Title: Cd180 (CD180 molecule) in Rattus norvegicus

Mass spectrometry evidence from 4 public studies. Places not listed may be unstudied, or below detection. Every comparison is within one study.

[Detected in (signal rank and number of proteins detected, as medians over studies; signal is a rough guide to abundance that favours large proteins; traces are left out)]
biotube graft [rank 510 of 1600 (1 study)]
spinal cord [rank 2500 of 6900 (2 studies, 1400 to 3700)]

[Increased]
NHE6 knockout vs wild type [hippocampus of 8.5-month-old male rats]: 1.7x (n=7)